== dbp-5 (ATP-dependent RNA helicase dbp-5) in Neurospora crassa [Q8X0X2] ==

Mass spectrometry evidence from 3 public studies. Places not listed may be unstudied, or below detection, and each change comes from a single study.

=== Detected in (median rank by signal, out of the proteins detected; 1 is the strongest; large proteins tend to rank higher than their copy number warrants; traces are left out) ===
conidia [#330 of 3600 (1 study)]
mycelium [#450 of 3600 (1 study)]
cultured cells [#600 of 3200 (2 studies, 550 to 660)]